# GLYMA_15G263100 (Inosine-5'-monophosphate dehydrogenase) in Glycine max

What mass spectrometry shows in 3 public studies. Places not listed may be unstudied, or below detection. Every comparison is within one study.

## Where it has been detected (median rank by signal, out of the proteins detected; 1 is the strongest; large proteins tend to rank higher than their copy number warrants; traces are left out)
- tofu [rank 260 of 1300 (1 study)]
- miso (microbial community with Glycine max) [rank 400 of 1200 (1 study)]
- radicle [rank 680 of 3100 (1 study)]
- root [rank 940 of 5500 (1 study)]